## Macaca fascicularis Cytochrome b-c1 complex subunit 8 (EGM_15374) [A0A2K5UN81]

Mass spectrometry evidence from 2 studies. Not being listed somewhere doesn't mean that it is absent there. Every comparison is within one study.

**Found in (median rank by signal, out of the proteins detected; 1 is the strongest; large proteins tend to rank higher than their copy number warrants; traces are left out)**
  liver: no. 760 of 4300 (1 study)
  cerebral cortex: no. 1000 of 5300 (1 study)
  spinal cord: no. 1200 of 5200 (1 study)